# PWP1 (PWP1 homolog, endonuclein) in Gallus gallus

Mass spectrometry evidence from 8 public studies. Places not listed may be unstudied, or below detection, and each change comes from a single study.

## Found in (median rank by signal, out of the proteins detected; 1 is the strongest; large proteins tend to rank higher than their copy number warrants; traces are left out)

- DT40 cells; rank 1400 of 5100 (2 studies, 1200 to 1700)
- bursa of Fabricius (Gallus gallus with Reticuloendotheliosis virus); rank 2400 of 5600 (1 study)
- midbrain; rank 2600 of 5800 (1 study)
- chondrogenic micromass culture; rank 2900 of 5900 (1 study)
- brain; rank 3900 of 6300 (1 study)

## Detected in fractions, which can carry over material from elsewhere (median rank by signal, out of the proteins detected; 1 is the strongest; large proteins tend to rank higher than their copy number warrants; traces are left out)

- DT40 cells, chromatin; rank 1200 of 4200 (1 study)

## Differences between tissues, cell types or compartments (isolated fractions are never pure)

- migrasomes (collagen) vs cell body — Gallus gallus embryo cells — 1.3× lower (n=3)

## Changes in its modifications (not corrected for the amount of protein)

- S45+S48 phosphorylation (F1NYF5): diapause (cold storage at 16 °C for about a week) vs fresh — chicken embryos (blastoderm) — 1.5× higher (n=3)
- S45+S48 phosphorylation (F1NYF5): 4 h incubation at 37.8 °C vs diapause — chicken embryos (blastoderm) — 1.7× lower (n=3)